== Ptpn2, Tyrosine-protein phosphatase non-receptor type 2 in Mus musculus [Q06180] ==

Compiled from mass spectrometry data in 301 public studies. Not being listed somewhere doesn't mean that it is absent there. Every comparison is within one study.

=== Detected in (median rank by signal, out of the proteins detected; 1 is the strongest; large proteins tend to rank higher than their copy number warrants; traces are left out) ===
back skin; #430 of 3600 (1 study)
cancer-associated fibroblasts; #760 of 5500 (1 study)
CGR8 cells; #810 of 6000 (1 study)
Th17 cells; #980 of 4600 (2 studies)
Th2 cells; #1200 of 7200 (2 studies, 490 to 2000)
lymph node T cells; #1300 of 7000 (1 study)
activated CD4+ T cells; #1100 of 4600 (2 studies, 700 to 1500)
morula; #1100 of 4300 (2 studies, 890 to 1400)
peritoneal mast cells; #1200 of 4700 (1 study)
T cells; #1400 of 6100 (3 studies, 1000 to 1700)
γδT17 cells; #1400 of 6100 (1 study)
spermatocytes; #1500 of 7000 (1 study)
naive CD4+ T cells; #1200 of 3800 (3 studies, 1100 to 1500)
activated splenocytes; #1300 of 5000 (1 study)
CD8+ T cells; #1600 of 6500 (15 studies, middle half 1500 to 1900)
round spermatids; #1600 of 6100 (2 studies, 790 to 2300)
thymus; #1800 of 7800 (3 studies, 1700 to 2400)
CD4+ T cells; #1700 of 6600 (8 studies, middle half 1300 to 1800)
marginal zone B cells; #1500 of 4900 (1 study)
splenic marginal zone B cells; #1500 of 4900 (1 study)
activated B cells; #1900 of 7800 (2 studies, 1700 to 2000)
neural stem cells; #1700 of 6000 (2 studies, 1200 to 2200)
posterior presomitic mesoderm; #1900 of 7400 (1 study)
cytotoxic T cells; #1800 of 6600 (5 studies, 1800 to 2100)
T-cell blasts; #1500 of 4100 (1 study)
MEF cells; #1600 of 5100 (1 study)
anterior presomitic mesoderm; #2000 of 7500 (1 study)
blastocyst; #1600 of 4400 (3 studies, 1200 to 2300)
Pfa1 cells; #1600 of 4100 (1 study)
somites; #2200 of 7500 (1 study)
mast cells; #2000 of 6600 (1 study)
natural killer cells; #1700 of 4600 (2 studies, 1500 to 1900)
blood progenitor cells; #2300 of 8300 (1 study)
gastruloids; #1900 of 5000 (1 study)
bone marrow inflammatory monocytes; #2200 of 6700 (1 study)
spinal cord macrophages; #2500 of 8400 (1 study)
blood myeloid cells; #2100 of 6000 (1 study)
spermatogonia; #2100 of 5900 (2 studies, 2100 to 2200)
Ba/F3 cells; #2000 of 5300 (2 studies, 1700 to 2300)
retinal progenitor cells; #1900 of 4700 (1 study)
spleen B cells; #2100 of 5900 (2 studies, 2100 to 2200)
CLU177 cells; #1800 of 4100 (1 study)
naive CD8+ T cells; #1900 of 4700 (2 studies, 1800 to 2100)
neural retina; #2300 of 6200 (2 studies, 2200 to 2400)
bone marrow pro/pre-B cells; #1900 of 4200 (1 study)
B cells; #2300 of 6000 (3 studies, 1200 to 2600)
lung neutrophils; #1900 of 4200 (1 study)
pre-B cells; #1700 of 3100 (1 study)
embryonic stem cells; #2200 of 5000 (24 studies, middle half 1800 to 2600)
MH22a cells; #2400 of 6300 (1 study)
B16-F10 cells; #2700 of 7400 (1 study)
activated T cells; #1500 of 2300 (1 study)
embryo; #2500 of 5700 (1 study)
head; #2500 of 5800 (1 study)
lung tumor; #2400 of 5500 (1 study)
mIMCD-3 cells; #2300 of 5100 (2 studies, 2200 to 2500)
forepaw; #2000 of 3500 (1 study)
KPK cells; #2000 of 3700 (1 study)
small cell lung cancer cells; #2600 of 5700 (1 study)
Purkinje cells; #1700 of 2600 (1 study)
jejunum; #3000 of 7600 (2 studies, 2800 to 3200)
N9 microglia; #2700 of 6300 (1 study)
MutuDC cells; #2700 of 6400 (1 study)
muscle stem cells; #2800 of 6900 (1 study)
spleen; #2900 of 7000 (10 studies, middle half 2500 to 3600)
cerebellum; #2700 of 6000 (5 studies, 2100 to 3700)
KP-1 cells; #2100 of 3600 (1 study)
lung adenocarcinoma cells; #2600 of 5500 (1 study)
embryonic fibroblasts; #2800 of 6400 (19 studies, middle half 2500 to 3000)
LLC cells; #2600 of 5500 (1 study)
fibroblasts; #3100 of 7900 (1 study)
microglia; #3000 of 7400 (3 studies, 2400 to 4800)
bone marrow neutrophils; #2200 of 4000 (3 studies, 2100 to 2300)
AML cells; #2700 of 5600 (1 study)
thoracic aorta; #3200 of 7900 (1 study)
peritoneal exudate cells; #2500 of 4700 (1 study)
late 2-cell embryo; #2600 of 5200 (2 studies, 2500 to 2800)
NIH-3T3 cells; #2900 of 6200 (4 studies, 2400 to 3900)
retina; #2700 of 5400 (6 studies, 1800 to 3700)
intestinal organoids; #2700 of 5300 (2 studies, 2400 to 3000)
Hepa 1-6 cells; #2900 of 6100 (2 studies, 2700 to 3100)
pluripotent stem cells; #3100 of 7000 (1 study)
primary myoblasts; #2600 of 5000 (2 studies, 2600 to 2700)
skin fibroblasts; #2700 of 5400 (1 study)
NSC-34 cells; #3000 of 6300 (1 study)
bone marrow-derived dendritic cells; #2200 of 3200 (1 study)
podocytes; #3300 of 7400 (1 study)
bone marrow; #3300 of 7600 (2 studies, 2700 to 4000)
hematopoietic progenitor cells; #3100 of 6600 (1 study)
immortalized bone marrow-derived macrophages; #2800 of 5100 (3 studies, 2800 to 3500)
colon epithelial cells; #3100 of 6200 (2 studies, 2200 to 4000)
immortalized macrophages; #2800 of 4900 (1 study)
cardiac outflow tract; #3100 of 6200 (1 study)
ML-1 cells; #3300 of 7000 (1 study)
blood basophils; #2400 of 3700 (1 study)
ovary; #3300 of 6900 (2 studies, 2900 to 3700)
induced regulatory T cells; #2500 of 3800 (1 study)
spinal cord stem cell cultures; #2800 of 4900 (1 study)
embryonic cerebral cortex; #3200 of 6200 (2 studies, 3000 to 3300)
kidney medullary cells; #2600 of 4200 (1 study)
RAW264.7 cells; #2900 of 5300 (3 studies, 2300 to 3300)
tenocytes; #3200 of 6200 (1 study)
small intestine epithelium; #2800 of 4900 (1 study)
kidney glomerulus; #3800 of 8800 (1 study)
iKras PDAC cells; #2900 of 5100 (1 study)
bone marrow monocytes; #2600 of 4100 (1 study)
E0771 cells; #3200 of 6000 (1 study)
cortical neurons (Mus musculus with West Nile virus); #2900 of 4800 (1 study)
glomeruli; #4100 of 9700 (1 study)
intestinal epithelial cells; #3600 of 7300 (1 study)
hepatocytes; #3800 of 7700 (2 studies, 3600 to 3900)
MII oocytes; #3100 of 5200 (2 studies, 2900 to 3400)
BMA3.1A7 cells; #3200 of 5500 (1 study)
LM3 cells; #3300 of 5800 (1 study)
IMG microglial cells; #3800 of 7700 (2 studies, 3200 to 4400)
testis; #3500 of 6600 (6 studies, 1600 to 4400)
BV-2 cells; #3500 of 6200 (3 studies, 2500 to 3700)
B16 cells; #3300 of 5600 (1 study)
heart left ventricle; #3200 of 5100 (2 studies, 3100 to 3200)
Neuro-2a cells; #3800 of 7200 (2 studies, 3200 to 4400)
preMegE bone marrow progenitors; #2900 of 4200 (1 study)
late 1-cell embryo; #3200 of 5200 (2 studies, 3200 to 3300)
Hoxb8 progenitor cells; #3100 of 4800 (1 study)
forebrain excitatory neurons; #3100 of 4700 (1 study)
pancreatic islets; #4200 of 8500 (2 studies, 3500 to 4900)
spinal cord neural stem cells; #3300 of 5400 (1 study)
neuroblastoma tumor; #4200 of 8200 (2 studies, 2600 to 5700)
Paneth cells; #3100 of 4600 (1 study)
brain; #4100 of 7500 (9 studies, middle half 3800 to 4500)
cortical astrocytes; #3800 of 6500 (1 study)
glomerulus; #3700 of 6200 (2 studies, 3500 to 3900)
hepatoma cells; #4400 of 8600 (1 study)
forearm bone; #3900 of 6400 (1 study)
bone marrow-derived macrophages; #3900 of 6400 (4 studies, 2800 to 4100)
pancreatic epithelial cells; #3600 of 5400 (1 study)
pancreatic cancer organoids; #3500 of 5100 (1 study)
liver; #4200 of 7200 (14 studies, middle half 3800 to 5000)
cerebral cortex; #4200 of 7100 (4 studies, 770 to 4700)
splenic red pulp macrophages; #4000 of 6400 (1 study)
intestine; #4400 of 7800 (2 studies, 4200 to 4700)
cortical neurons; #4000 of 6500 (4 studies, 3200 to 4500)
MIN6 cells; #4600 of 8300 (1 study)
hippocampus; #4600 of 8000 (2 studies, 4200 to 4900)
lung fibroblasts; #4300 of 7100 (1 study)
C2C12 cells; #4400 of 7200 (1 study)
cultured microglia; #4300 of 7000 (1 study)
J774A.1 cells; #4000 of 5900 (1 study)
embryo head; #4500 of 7400 (1 study)
femur; #4200 of 6200 (1 study)
colon; #5100 of 9400 (2 studies, 4900 to 5400)
primary neurons; #5100 of 9200 (1 study)
peritoneal macrophages; #4400 of 6800 (1 study)
heart; #4100 of 6000 (5 studies, 3200 to 4400)
lung; #5000 of 8800 (4 studies, 3500 to 6300)
colon epithelium (Mus musculus with Citrobacter rodentium); #4300 of 6300 (1 study)
pelvis; #4300 of 6100 (1 study)
forebrain; #4800 of 7600 (1 study)
liver sinusoidal endothelial cells; #4400 of 6500 (1 study)
kidney; #4500 of 6800 (5 studies, 2500 to 4800)
hippocampal neurons; #5000 of 8000 (1 study)
thalamus; #5300 of 8800 (1 study)
striatum; #5500 of 8800 (1 study)

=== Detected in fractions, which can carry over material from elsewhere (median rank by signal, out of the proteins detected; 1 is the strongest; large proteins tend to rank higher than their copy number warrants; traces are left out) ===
liver, extracellular matrix; #460 of 2800 (1 study)
retina outer nuclear layer, outer nuclear layer; #710 of 3200 (1 study)
bone marrow-derived dendritic cells, phagosomes; #610 of 2300 (1 study)
GT1-7 cells, mitochondria; #810 of 3400 (1 study)
brain, extracellular vesicles; #930 of 3700 (1 study)
embryonic stem cells, chromatin; #950 of 3500 (3 studies, 890 to 960)
T-cell blasts, T-cell immunological synaptosomes; #940 of 3300 (1 study)
early differentiated embryonic stem cells, chromatin; #1100 of 4200 (1 study)
bone marrow, cytoplasm; #1900 of 7300 (1 study)

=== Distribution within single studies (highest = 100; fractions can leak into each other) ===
blastocyst 100, morula 80, 8-cell embryo 74, 4-cell embryo 37, down to MII oocytes 20
microglia 100, BV-2 cells 83, cultured microglia 36
cerebellum 100, cerebral cortex 63, hippocampus 43

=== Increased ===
mouse oocytes and preimplantation embryos; 8-cell embryo vs 4-cell embryo: 1.8-fold (n=3)
blastocysts from C57BL/6J female x PWK/PhJ male mice, cultured in vitro from 8-cell embryos vs full-grown oocytes of C57BL/6J female mice; blastocyst vs full-grown oocyte: quantified only in Blastocyst (n=2)
decellularized extracellular matrix of colon from mice; DSS colitis day 10 vs healthy: 1.6-fold (n=5)
kidney of adult male C57BL/6 mice; sepsis-associated acute kidney injury vs sepsis without kidney injury, both 24 h after LPS: 3.5-fold (n=6)
cytoplasmic fraction of livers from 3-month-old C57BL/6 mice; hepatocyte-specific Atg7 knockout vs control: 2.5-fold
cultured primary mouse mast cells; IL-4 vs untreated: 2-fold (n=4)
cultured primary mouse mast cells; IgE and IL-4 vs untreated: 1.6-fold (n=4)
cultured primary mouse mast cells; IL-4 and IL-33 vs untreated: 2.1-fold (n=4)
cultured primary mouse mast cells; IgE, IL-4 and IL-33 vs untreated: 2.5-fold (n=4)
allograft tumors of mouse melanoma cells grown in C57BL/6 mice; Ndufs4 knockout vs non-targeting control: 1.5-fold (n=4)
MutuDC dendritic cell line from mouse; CpG vs mock: 1.6-fold (n=3)
pancreas of mice; cerulein-induced acute pancreatitis vs sham: 1.6-fold (n=6)
YFP-high sorted Purkinje neurons of mice; Mfn2 knockout vs control, at 8 weeks: 2-fold (n=3)
sorted male germ cells from mouse testis; zygotene vs leptotene spermatocytes: 1.6-fold (n=3)

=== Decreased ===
cytoplasmic fraction of bone marrow cells from INR leukemic mice co-cultured with bone marrow endothelial cells; Compound 27 Elovl1 inhibitor (5 days) vs vehicle: 1.5-fold (n=3)
mouse embryonic fibroblasts and early iPSC colonies during reprogramming with Yamanaka factors; CYLD-deficient vs wild-type, day 3 of reprogramming: 1.6-fold (n=3)
mouse embryonic stem cell-derived gastruloids; 120 h vs 0 h: 1.6-fold (n=3)
mouse Hepa1-6 hepatoma cells; 6-AN/Cys@ZIF-8 (24 h) vs untreated: 1.7-fold (n=4)
immortalized bone-marrow-derived macrophages from mice; Pam3CSK4 (100 ng/mL, 6 h) vs untreated: 7.6-fold (n=3)
immortalized bone-marrow-derived macrophages from mice; Pam3CSK4 priming then transfected Kdo2-lipid A vs untreated: 1.9-fold (n=3)
kidney of C57BL/6J mice; 4 weeks vs 1 week of age: 2.1-fold (n=10)
cytoplasmic fraction of livers from 3-month-old C57BL/6 mice; p62 T352A knock-in vs p62 wild type, both with hepatocyte Atg7 knockout: 2.2-fold
oocytes isolated from mouse ovaries; postnatal day 5 vs day 2: 2-fold (n=6)

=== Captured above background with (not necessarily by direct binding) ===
Strep-Tactin pull-downs from short-term expanded primary mouse CD4+ T cells; Cbl-OST pull-down vs wild-type untagged control, 300 s stimulation: quantified only in Cbl 300 s (n=3)
BioID streptavidin pull-downs from cultured mouse cortical neurons; GRIA2 BioID pull-down vs luciferase BioID control: 2.1-fold (n=3)

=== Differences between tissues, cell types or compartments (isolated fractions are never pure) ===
Mus musculus; kidney vs brain: 1.4-fold lower (n=2)
mouse neural stem cells; nucleus vs cytosol: 1.6-fold lower (n=4)
Mus musculus; sorted mast cells vs total peritoneal exudate cells: 3.6-fold higher (n=6)
Mus musculus; pDC vs cDC2: 1.5-fold lower (n=4)
Mus musculus; outer nuclear layer vs photoreceptor segments, in control mice: 6.6-fold higher (n=6)
Mus musculus T-cell blasts; TIS vs parental cell lysate: 4.4-fold higher (n=3)
Mus musculus T-cell blasts; exosomes vs parental cell lysate: 2.1-fold lower (n=3)

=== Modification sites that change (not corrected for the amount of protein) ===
S298 phosphorylation (Q06180): mouse 3T3-L1 adipocytes differentiated in culture; dexamethasone vs untreated, both insulin-stimulated: 1.6-fold lower (n=4)
S298 phosphorylation (Q06180): mouse 3T3-L1 adipocytes differentiated in culture; dexamethasone vs untreated, both unstimulated: 1.7-fold lower (n=4)
S298 phosphorylation (Q06180): mouse NIH3T3 cell clones stably expressing human Erk1; day 3 vs day 1 after plating, wild-type Erk1: 3.3-fold lower (n=3)
S298 phosphorylation (Q06180): mouse NIH3T3 cell clones stably expressing human Erk1; day 3 vs day 1 after plating, Erk1 R84H: 2.4-fold lower (n=3)
S320 phosphorylation (Q06180): cultured hippocampal neurons from mouse embryos (DIV21); high KCl (56 mM, 5 min) vs low KCl (5.6 mM, 5 min): 1.7-fold higher (n=4)
S52 phosphorylation (Q06180): quiescent primary lung fibroblasts from mice, grown to confluence in culture; 32 °C vs 37 °C, both in 350 mOsm/l medium: 1.6-fold higher (n=2)